RPRD1A (Regulation of nuclear pre-mRNA domain-containing protein 1A), Gallus gallus [F1NQ92]

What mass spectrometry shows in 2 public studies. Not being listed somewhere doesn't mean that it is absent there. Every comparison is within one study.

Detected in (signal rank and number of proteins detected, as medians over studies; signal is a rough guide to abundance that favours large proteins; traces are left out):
  chondrogenic micromass culture — #2500 of 5900 (1 study)
  brain — #3100 of 6300 (1 study)

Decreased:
  day 15 vs day 1 of chondrogenic culture — chondrogenic micromass cultures from chicken embryonic limb bud chondroprogenitor cells — 3.1x (n=3)
  day 6 vs day 1 of chondrogenic culture — chondrogenic micromass cultures from chicken embryonic limb bud chondroprogenitor cells — 2x (n=3)